Ataxin-10 (ATXN10) in Homo sapiens [Q9UBB4] (entries 1 to 235 of 943)

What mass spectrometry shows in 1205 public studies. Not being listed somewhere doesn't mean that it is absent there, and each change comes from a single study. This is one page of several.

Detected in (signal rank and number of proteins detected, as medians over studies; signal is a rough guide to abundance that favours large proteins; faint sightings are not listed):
mammary xenograft tumor (Homo sapiens with Mus musculus); #170 of 8100 (1 study)
ovarian clear cell carcinoma cells; #300 of 6100 (1 study)
QBI-293 cells; #480 of 7000 (1 study)
GSC456 glioblastoma stem cells; #490 of 7000 (1 study)
cultured breast cell line; #490 of 6900 (1 study)
intrahepatic cholangiocarcinoma cell lines; #340 of 2700 (1 study)
Ewing sarcoma xenograft tumors (Homo sapiens with Mus musculus); #490 of 5600 (1 study)
iPSC-derived neuronal cells; #580 of 7600 (1 study)
WM239A cells; #570 of 7200 (1 study)
placenta barrier model; #590 of 7000 (1 study)
Flp-In 293 cells; #640 of 7700 (1 study)
SW1990 cells; #620 of 7000 (1 study)
A673 cells; #570 of 5900 (2 studies, 450 to 700)
hTERT RPE-1 cells; #640 of 7100 (3 studies, 540 to 690)
HAP1 cells; #650 of 7000 (12 studies, middle half 560 to 780)
SKM-1 cells; #600 of 6000 (1 study)
differentiated neurons; #440 of 3200 (1 study)
A2780 cells; #670 of 7300 (3 studies, 670 to 900)
THP-1 macrophages (Homo sapiens with Vaccinia virus); #680 of 7200 (1 study)
PEER cells; #480 of 3400 (1 study)
Kasumi-1 cells; #570 of 4500 (3 studies, 410 to 800)
ES-2 cells; #590 of 4800 (1 study)
HMy2.C1R cells; #750 of 7700 (1 study)
KARPAS-45 cells; #500 of 3400 (1 study)
DU145 cells; #690 of 6200 (2 studies, 490 to 880)
stem cell-derived cardiomyocyte aggregates; #560 of 4000 (1 study)
cortical organoids; #620 of 4800 (5 studies, 300 to 1800)
neuroepithelial stem cells; #510 of 3200 (1 study)
mesangial cells; #750 of 6800 (1 study)
HEK293A cells; #600 of 4400 (1 study)
HPB-ALL cells; #520 of 3200 (1 study)
CCRF-CEM cells; #550 of 3600 (1 study)
iPSC-derived neural cells; #830 of 8300 (1 study)
testis; #580 of 3900 (2 studies, 460 to 690)
NT2-D1 cells; #650 of 4800 (1 study)
ML-2 cells; #710 of 5800 (1 study)
LNCaP AI cells; #770 of 6700 (1 study)
PL-21 cells; #710 of 5700 (1 study)
TEX cells; #780 of 6800 (1 study)
A431 cells; #740 of 6200 (4 studies, 280 to 1400)
LOUCY cells; #570 of 3600 (1 study)
HEK293 Flp-In cells; #870 of 8400 (1 study)
T-ALL cells; #830 of 7500 (1 study)
neural stem cells; #890 of 8400 (2 studies, 720 to 1100)
SET-2 cells; #760 of 5900 (1 study)
iPSC-derived midbrain progenitor cells; #810 of 6700 (1 study)
NB1 cells; #910 of 8300 (2 studies, 810 to 1000)
NALM-6 cells; #900 of 8100 (1 study)
SIG-M5 cells; #760 of 5800 (1 study)
neural stem cell spheroids; #520 of 2600 (1 study)
SK-N-BE(2)-C cells; #690 of 4700 (1 study)
telencephalic organoids; #780 of 5900 (1 study)
P12-ICHIKAWA cells; #590 of 3300 (1 study)
SH-SY5Y cells; #860 of 7100 (15 studies, middle half 790 to 950)
renal proximal tubular epithelial cells (Homo sapiens with BK polyomavirus); #900 of 7500 (1 study)
BE(2)-C cells; #760 of 5400 (2 studies, 570 to 960)
PLB-985 cells; #800 of 5900 (1 study)
renal proximal tubular epithelial cells; #910 of 7500 (1 study)
glioma stem cells; #880 of 7000 (3 studies, 590 to 1100)
WaGa cells (Homo sapiens with Merkel cell polyomavirus); #680 of 4200 (1 study)
OECM-1 cells; #870 of 6700 (1 study)
KG-1 cells; #830 of 6000 (1 study)
mobilized peripheral blood CD34+ cells; #970 of 8300 (1 study)
OCI-AML3 cells; #700 of 4300 (3 studies, 590 to 990)
OV81.2 cells; #910 of 7200 (1 study)
iPSC-derived neurons; #880 of 6800 (6 studies, 640 to 1700)
293T cells (Homo sapiens with Severe acute respiratory syndrome coronavirus 2); #950 of 7600 (1 study)
SNU-C5 cells (Homo sapiens with Escherichia coli); #1000 of 9100 (1 study)
SUIT-2 cells; #520 of 2300 (2 studies, 500 to 550)
NCI-H660 cells; #1100 of 9500 (1 study)
iPSC-derived cortical neurons; #810 of 5500 (2 studies, 610 to 1000)
embryoid bodies; #940 of 7200 (1 study)
OCI-AML2 cells; #800 of 5200 (2 studies, 740 to 870)
iPSC-derived cardiac cells; #920 of 6800 (1 study)
OCI-AML5 cells; #850 of 5900 (1 study)
iPS cells; #650 of 3400 (5 studies, 440 to 1600)
A549-hACE2 cells; #920 of 6700 (1 study)
T-REx-293 cells; #960 of 7100 (2 studies, 820 to 1100)
A549-hACE2 cells (Homo sapiens with Severe acute respiratory syndrome coronavirus 2); #930 of 6700 (1 study)
diffuse intrinsic pontine glioma cells; #580 of 2600 (1 study)
iPSC-derived dopaminergic neurons; #1100 of 8800 (1 study)
midbrain organoids; #760 of 4400 (2 studies, 450 to 1100)
LM3 cells; #830 of 5300 (1 study)
Burkitt lymphoma tumor; #800 of 4900 (1 study)
Calu-3 cells (Homo sapiens with Severe acute respiratory syndrome coronavirus 2); #1000 of 7400 (4 studies, 670 to 1700)
SK-HEP-1 cells; #700 of 3600 (1 study)
SNU-C5 cells; #1000 of 8000 (1 study)
SUIT-2.028 cells; #500 of 1700 (1 study)
MDA-MB-468 cells; #900 of 5600 (5 studies, 780 to 1200)
OCI-Ly1 cells; #1100 of 7900 (1 study)
EOL-1 cells; #920 of 5900 (1 study)
hESC-derived organoids; #1000 of 7200 (1 study)
Caki-2 cells; #700 of 3300 (1 study)
U1 cells (Homo sapiens with Human immunodeficiency virus 1); #980 of 6400 (1 study)
UM-UC-3 cells; #790 of 4100 (2 studies, 600 to 980)
double-positive cells; #930 of 5800 (1 study)
neurons; #930 of 5800 (1 study)
RS4;11 cells; #940 of 5800 (1 study)
patient-derived tumoroids; #1000 of 6600 (1 study)
iPSC-derived astrocytes (Homo sapiens with JC polyomavirus); #1100 of 7600 (1 study)
H9 embryonic stem cells; #840 of 4600 (1 study)
induced pluripotent stem cells; #1100 of 7200 (19 studies, middle half 920 to 1300)
MRC-5 cells (Homo sapiens with Simian adenovirus Y25 with Severe acute respiratory syndrome coronavirus 2); #960 of 5900 (1 study)
IMR-90 cells; #1100 of 7500 (1 study)
cerebral organoids; #920 of 5400 (9 studies, middle half 760 to 1200)
NLF cells; #760 of 3600 (1 study)
KG-1a cells; #980 of 6000 (1 study)
HFFF-TERT fibroblasts (Homo sapiens with human cytomegalovirus); #960 of 5800 (1 study)
A-498 cells; #930 of 5300 (2 studies, 780 to 1100)
HEK293 cells; #980 of 5900 (49 studies, middle half 840 to 1300)
Jurkat cells; #980 of 5900 (18 studies, middle half 760 to 1200)
ME-1 cells; #970 of 5800 (1 study)
RPTEC/TERT1 cells; #740 of 3300 (2 studies, 660 to 820)
MV4-11 cells; #1000 of 6300 (6 studies, 620 to 1900)
MOLT-16 cells; #750 of 3400 (1 study)
MCF7-TR cells; #730 of 3100 (1 study)
MOLT-4 cells; #970 of 5600 (2 studies, 920 to 1000)
JHOC-5 cells; #1100 of 6900 (2 studies, 430 to 1700)
RC-K8 cells; #1200 of 7800 (1 study)
H292 cells; #530 of 1700 (1 study)
HEK293T cells; #950 of 5300 (46 studies, middle half 690 to 1200)
cancer-associated fibroblasts; #1100 of 6700 (2 studies, 860 to 1300)
MCF7 and T47D cells; #1100 of 7400 (1 study)
RPMI-8226 cells; #1000 of 6200 (2 studies, 890 to 1200)
pleura; #980 of 5500 (1 study)
SK-N-BE(2) cells; #1100 of 6600 (2 studies, 890 to 1300)
PeTa cells; #800 of 3700 (1 study)
BJ-5ta cells; #1100 of 6400 (1 study)
pancreatic stellate cells; #870 of 4200 (1 study)
medulloblastoma; #1200 of 7700 (2 studies, 1000 to 1300)
ACHN cells; #780 of 3400 (1 study)
MDA-MB-231-LM2 cells; #1000 of 5600 (1 study)
prostate tumor orthograft (Homo sapiens with Mus musculus); #730 of 3000 (1 study)
DAOY cells; #1000 of 5900 (2 studies, 1000 to 1100)
neural progenitor cells; #850 of 4000 (6 studies, 730 to 1300)
1BR3-hTERT cells; #1200 of 7400 (1 study)
CD34+ hematopoietic stem/progenitor cells; #1100 of 7000 (1 study)
A1847 cells; #900 of 4400 (1 study)
LNCaP cells; #960 of 5000 (8 studies, middle half 760 to 1100)
EGI-1 cells; #1000 of 5800 (1 study)
Caki-1 cells; #720 of 2800 (2 studies, 700 to 730)
NCI-H2030 cells; #1000 of 5600 (2 studies, 770 to 1300)
Ewing sarcoma cells; #1200 of 7300 (1 study)
HBEC3-KT cells; #930 of 4600 (1 study)
bone marrow plasma cells; #1100 of 5900 (1 study)
HUVEC-CS cells; #1100 of 5900 (1 study)
mesenchymal stem cells; #1100 of 6300 (3 studies, 570 to 1300)
teratoma; #800 of 3400 (1 study)
lymphoblastoid cells; #830 of 3600 (2 studies, 760 to 890)
RPE1 cells; #850 of 3800 (4 studies, 660 to 1800)
urothelial cells; #1200 of 7500 (1 study)
293T cells; #1000 of 5400 (2 studies, 960 to 1100)
pluripotent stem cell-derived neurons; #880 of 4100 (1 study)
Hep3B2.1-7 cells; #1100 of 6600 (1 study)
HCCLM3 cells; #1100 of 5800 (1 study)
dentate gyrus; #970 of 4900 (1 study)
LGG275 astrocytoma cells; #1000 of 5300 (1 study)
GP2d cells; #1100 of 6200 (1 study)
SD-1 cells; #1100 of 5700 (1 study)
iPSC-derived midbrain dopaminergic neurons; #1200 of 6800 (2 studies, 1000 to 1300)
JeKo-1 cells; #1000 of 5500 (1 study)
KBM-7 cells; #1200 of 7500 (1 study)
urothelial cells (Homo sapiens with BK polyomavirus); #1200 of 7500 (1 study)
Hs 578T cells; #1100 of 5600 (2 studies, 890 to 1200)
Expi293F cells; #830 of 3400 (1 study)
MDA-MB-415 cells; #910 of 4000 (1 study)
leukemic stem/progenitor cells; #1300 of 7800 (1 study)
PC-3 cells; #1100 of 6400 (9 studies, middle half 1000 to 1300)
SUP-T1 cells; #740 of 2700 (2 studies, 580 to 900)
low-grade serous ovarian cancer cells; #840 of 3400 (1 study)
kidney tubular epithelial cells; #1400 of 9200 (1 study)
MM6 cells; #1100 of 5900 (1 study)
HL-60 cells; #980 of 4600 (6 studies, 490 to 2000)
jejunal enteroids; #1200 of 6700 (1 study)
induced neurons; #1100 of 5900 (5 studies, 660 to 1200)
cholangiocytes; #1300 of 7500 (1 study)
hippocampal graft (Homo sapiens with Mus musculus); #1300 of 7600 (1 study)
HSB-2 cells; #840 of 3300 (1 study)
LM2 cells; #1300 of 7400 (1 study)
MelJuSo cells; #1000 of 5000 (2 studies, 580 to 1500)
A549 cells (Homo sapiens with Influenza B virus); #1100 of 5300 (1 study)
lymphoma cell lines; #1400 of 9100 (1 study)
brain organoids (Homo sapiens with Oropouche virus); #1100 of 5200 (1 study)
HepaRG cells; #700 of 2200 (2 studies, 560 to 850)
786-O cells; #650 of 1900 (2 studies, 370 to 930)
medulloblastoma tumor; #1400 of 8300 (1 study)
BJ fibroblasts; #750 of 2500 (1 study)
CD8+ T cells; #790 of 2800 (2 studies, 120 to 1500)
LUHMES cells; #1000 of 4700 (2 studies, 720 to 1400)
embryonic stem cells; #1300 of 7200 (5 studies, 1000 to 1500)
H226 cells; #850 of 3100 (1 study)
A549 cells (Homo sapiens with Simian adenovirus Y25 with Severe acute respiratory syndrome coronavirus 2); #1200 of 6400 (1 study)
COR-L24 cells; #1400 of 8500 (1 study)
HEL92.1.7 cells; #1200 of 5800 (1 study)
RD cells; #1300 of 7700 (2 studies, 1000 to 1700)
Huh7 xenograft tumor (Homo sapiens with Mus musculus); #1000 of 4400 (1 study)
sperm; #1000 of 4500 (6 studies, 380 to 2100)
MEL202 R625G-DEG cells; #1400 of 7900 (1 study)
iPSC-derived myoblasts; #1200 of 5700 (1 study)
UT-7 cells; #1200 of 5900 (1 study)
DLD-1 cells; #1000 of 4200 (8 studies, middle half 880 to 1100)
iPSC-derived neural stem cells; #600 of 1500 (1 study)
IGROV1 cells; #1100 of 5200 (1 study)
OVSAHO cells; #1100 of 5000 (1 study)
K562 cells; #1200 of 5900 (23 studies, middle half 1000 to 1700)
BeWo b30 cells; #990 of 4000 (1 study)
MO3.13 cells; #790 of 2600 (2 studies, 550 to 1000)
AC16 cells; #1300 of 6500 (2 studies, 1200 to 1300)
MOLM-13 cells; #1100 of 4800 (4 studies, 1000 to 1100)
NIH:OVCAR-3 cells; #1100 of 4900 (1 study)
LS1034 cells; #1400 of 7900 (1 study)
lentoid bodies; #1500 of 8700 (1 study)
iPSC-derived neural stem cells (Homo sapiens with Zika virus); #610 of 1500 (1 study)
cortical neurons; #740 of 2200 (1 study)
NBL-S cells; #990 of 3900 (1 study)
trophoblast stem cells; #1200 of 5200 (2 studies, 700 to 1600)
trophectoderm-like cells; #1500 of 8600 (1 study)
H1792 cells; #860 of 2900 (1 study)
LS174T cells; #1100 of 4700 (2 studies, 1000 to 1200)
SK-N-BE(2) cells (Homo sapiens with Human alphaherpesvirus 3); #1200 of 5600 (1 study)
NCI-H292 cells; #720 of 2000 (1 study)
foreskin fibroblasts; #1200 of 5100 (2 studies, 1000 to 1300)
BLM cells; #1400 of 7700 (1 study)
neuroblastoma cells; #840 of 2700 (2 studies, 610 to 1100)
Mono-Mac-6 cells; #1200 of 6000 (1 study)
ALL-SIL cells; #930 of 3300 (1 study)
hematopoietic stem cells; #950 of 3500 (1 study)
T2 cells; #1100 of 4700 (1 study)
PL45 cells; #810 of 2500 (1 study)
OPM-2 cells; #1500 of 8100 (1 study)
HFFF-TERT fibroblasts (Homo sapiens with Vaccinia virus); #1400 of 6900 (2 studies, 710 to 2000)
BEAS-2B cells; #1200 of 5100 (2 studies, 810 to 1500)
OE33 cells; #1100 of 4600 (2 studies, 1000 to 1200)
SNU-423 cells; #1300 of 6600 (1 study)
NCI-H1568 cells; #1400 of 7200 (1 study)